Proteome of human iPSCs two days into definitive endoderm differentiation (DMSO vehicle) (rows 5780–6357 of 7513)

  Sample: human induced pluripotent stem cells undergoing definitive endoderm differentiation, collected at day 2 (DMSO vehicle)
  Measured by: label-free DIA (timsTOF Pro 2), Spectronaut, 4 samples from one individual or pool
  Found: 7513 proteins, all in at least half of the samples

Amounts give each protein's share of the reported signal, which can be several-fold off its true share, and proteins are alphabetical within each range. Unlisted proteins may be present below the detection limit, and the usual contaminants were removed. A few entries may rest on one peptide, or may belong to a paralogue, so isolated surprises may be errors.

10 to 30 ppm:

  AADAT
  AAMDC
  ABHD14B
  ABHD5
  ACACB
  ACAD10
  ACOT11
  ACSBG1
  ACSF2
  ACTR6
  ACVR2A
  ADAM17
  ADAMTS16
  ADGRL3
  ADNP2
  AEBP2
  AFAP1
  AFF1
  AFF4
  AJUBA
  AKAP11
  ALKBH8
  ALS2
  AMACR
  AMDHD2
  ANAPC10
  ANAPC16
  ANKMY2
  ANKRD16
  ANKRD54
  AP3M2
  APAF1
  APBB1
  APLF
  APLNR
  APOBEC3F
  ARAP3
  ARB2A
  ARFGAP3
  ARFRP1
  ARHGAP10
  ARHGAP18
  ARHGAP19
  ARHGAP28
  ARHGAP5
  ARHGEF11
  ARID4B
  ARL14EP
  ARMH3
  ARSB
  ARSK
  ASB1
  ASNSD1
  ATE1
  ATF6
  ATG4C
  ATG9A
  ATRIP
  B4GALT1
  B4GALT7
  BANP
  BAP1
  BCAP29
  BCAS3
  BCS1L
  BIN3
  BLTP3B
  BMP2K
  BMPR1A
  BORCS5
  BRCA2
  BRMS1L
  BRSK2
  C19orf47
  C1GALT1C1
  C7orf25
  CAPN6
  CASC3
  CASKIN2
  CASP7
  CASP9
  CC2D1B
  CCDC8
  CCDC88C
  CCDC93
  CCN1
  CCNDBP1
  CDCA3
  CDH11
  CDK8
  CENPQ
  CENPS
  CENPU
  CERS6
  CLCN5
  CLDN12
  CLDND1
  CLIP2
  CNNM2
  CNOT11
  COBL
  COG3
  COL1A1
  COQ7
  CORO1A
  COX15
  CREG1
  CRISPLD1
  CRTC1
  CSNK1G2
  CTSA
  CTSH
  CXXC1
  CXXC5
  CYBC1
  DAB2IP
  DCAF11
  DCAF5
  DCP2
  DDB2
  DDR1
  DDX12P
  DDX25
  DENND11
  DENND6A
  DGCR8
  DGLUCY
  DGUOK
  DHDDS
  DIS3L
  DLG3
  DLL3
  DNAAF10
  DNAH8
  DNAJB14
  DOCK9
  DRAP1
  DSEL
  DSN1
  DTNA
  DTNBP1
  DUSP3
  DVL1
  DYNC2I2
  DYNLL2
  DYNLT2B
  EFR3A
  EIF1B
  ELOVL1
  EML2
  EMSY
  EPHB3
  EPHB4
  EPN2
  EPS15
  EPS8
  ERF
  ERGIC3
  ESPL1
  EXOC6
  FABP7
  FADD
  FAM120B
  FAM76B
  FAM91A1
  FAT1
  FBN2
  FBRSL1
  FBXL15
  FBXW11
  FEM1B
  FERRY3
  FHL3
  FIG4
  FIRRM
  FIZ1
  FMNL3
  FNDC3A
  FSAF1
  FUT11
  FUT8
  G2E3
  GAB1
  GABRA3
  GALNT3
  GATAD1
  GBA2
  GCFC2
  GDE1
  GDPD1
  GINS2
  GORAB
  GPAT4
  GPATCH1
  GPBP1
  GPN2
  GPR107
  GPX7
  GRK6
  GRM1
  GRTP1
  GSTCD
  GTSE1
  GUCY2F
  H2BC14
  HAUS2
  HDAC3
  HDAC6
  HECTD4
  HEMK2
  HEXIM1
  HEXIM2
  HID1
  HJURP
  HMG20B
  HMGA2
  HMGXB4
  HOMER3
  HOOK3
  HSPG2
  ICE2
  ID1
  IDO1
  ILRUN
  ING1
  INO80
  INTS12
  INTS4
  IRS2
  ISG15
  ISOC2
  ITCH
  ITM2C
  KANK1
  KBTBD6
  KCTD1
  KCTD10
  KCTD9
  KDM4B
  KDM5B
  KDM5C
  KDR
  KIAA1191
  KIF13B
  KIF18B
  KIF3A
  KIT
  KLHDC2
  KLHL11
  KLHL18
  KLHL25
  KMT2A
  KRT7
  LAMA1
  LAMA5
  LGALS3
  LGR4
  LIN9
  LIPG
  LNPEP
  LPCAT4
  LRATD2
  LRCH1
  LRP8
  LRRC14
  LRRC8D
  LTO1
  LYSMD1
  LYSMD3
  LZTS2
  MACROD1
  MAP3K2
  MAP4K3
  MAP4K5
  MAP7D1
  MAPKAPK3
  MASTL
  MBD1
  MBD4
  MBLAC2
  MCM10
  MCUR1
  ME1
  MECP2
  MED6
  METTL15
  MICU2
  MITD1
  MLYCD
  MOCOS
  MPDZ
  MRC2
  MRNIP
  MRPL49
  MRPS14
  MSX2
  MT-ATP8
  MTFR1L
  MTHFR
  MTMR10
  MTO1
  MTRF1L
  MTRR
  MYCBP
  MYO15A
  MYO19
  MYO5A
  NAA38
  NAB2
  NAT8L
  NAV1
  NCOA2
  NCOA4
  NDST1
  NDUFA1
  NDUFV3
  NEDD1
  NELL2
  NF1
  NFATC1
  NFKBIB
  NFKBIL1
  NFX1
  NHEJ1
  NIBAN1
  NID1
  NKTR
  NMNAT1
  NMRAL1
  NOL12
  NSD3
  NTN1
  NUDT19
  NUSAP1
  NXT1
  OGFOD3
  OGG1
  OS9
  OSBPL2
  OSBPL6
  OSGEPL1
  OXNAD1
  PACSIN1
  PAFAH2
  PAN3
  PANK2
  PANX1
  PARL
  PCDH10
  PCDHGA4
  PCOLCE2
  PDF
  PDZD4
  PEA15
  PEMT
  PEX1
  PEX10
  PEX11B
  PGAP4
  PGBD5
  PHF12
  PHKA2
  PIGO
  PIK3C2B
  PIK3R2
  PLCD1
  PLEKHF2
  PLEKHG3
  PLPP1
  PLPP3
  POFUT2
  POLK
  POMGNT1
  PPP4R1
  PRDM14
  PRKAA2
  PRKAB1
  PRPF39
  PRTG
  PSMG4
  PTAR1
  PTPN4
  PTPN6
  PURA
  R3HDM4
  RAD54B
  RALGAPA2
  RAPGEF1
  RAPGEF2
  RBCK1
  RBM44
  RCN3
  RDH10
  RECQL4
  REXO1
  RGP1
  RHOT1
  RIMKLB
  RING1
  RINT1
  RIOK3
  RNASET2
  RNF14
  RNF169
  RNF213
  ROBO1
  RPAIN
  RPGRIP1
  RPS6KA6
  RRN3
  RSBN1
  RTL8C
  RUFY3
  S100A10
  SACS
  SAV1
  SBF1
  SEC22A
  SECISBP2
  SELENOO
  SELENOS
  SEMA3C
  SEPTIN5
  SFSWAP
  SH2D5
  SH3BP5L
  SH3D19
  SH3GL3
  SHROOM2
  SIRT3
  SLC19A2
  SLC22A9
  SLC25A21
  SLC25A38
  SLC35A4
  SLC35F6
  SLC49A4
  SLC6A8
  SMAD3
  SMARCA2
  SMCR8
  SMIM12
  SMTN
  SMYD4
  SNCA
  SNTB1
  SNX11
  SNX30
  SNX33
  SOAT1
  SORBS2
  SOWAHC
  SOX9
  SPAG1
  SPG11
  SPICE1
  SPON1
  SPPL2A
  SPR
  SPRY4
  SPRYD7
  SRSF8
  ST7
  STK10
  STK11IP
  STOX2
  SUPT7L
  SVBP
  SYN1
  SYNE2
  SYNJ2
  SYT1
  TACC2
  TAF10
  TAF1C
  TAOK2
  TAP2
  TBC1D24
  TBC1D5
  TBP
  TCEAL5
  TCEAL8
  TCN2
  TEAD1
  TEAD3
  TENT2
  TFPT
  TJAP1
  TLCD1
  TMBIM6
  TMEM120A
  TMEM161A
  TMEM161B
  TMEM177
  TMEM201
  TMEM256
  TMEM30A
  TMEM47
  TMEM65
  TMF1
  TNN
  TOPBP1
  TPRG1L
  TPRN
  TPST1
  TRAPPC9
  TRIM26
  TRIM32
  TRIM56
  TRIML2
  TRIR
  TRMT11
  TRNAU1AP
  TSC1
  TSEN15
  TSPAN14
  TTC14
  TTC39C
  TTC5
  TTLL5
  TUT7
  TYW1
  TYW3
  UBE2L6
  UBR1
  UBXN2A
  UBXN8
  UCK1
  UNC13B
  UPF3A
  URGCP
  USP22
  USP25
  USP34
  USP44
  VARS2
  VEZT
  VPS13C
  VPS28
  VPS37A
  VRK3
  WBP4
  WDR37
  WDR7
  WDR73
  WDR91
  WDSUB1
  WEE1
  WWP2
  WWTR1
  XYLT2
  YJU2B
  YPEL5
  ZCCHC17
  ZDHHC5
  ZFAND3
  ZFYVE1
  ZGPAT
  ZIC3
  ZIC5
  ZMIZ2
  ZMYND11
  ZNF121
  ZNF146
  ZNF189
  ZNF217
  ZNF48
  ZNF507
  ZNF516
  ZNF611
  ZNF644
  ZNF646
  ZNF649
  ZNF672
  ZNF90
  ZRSR2P1/ZRSR2
  ZSWIM8
  ZZEF1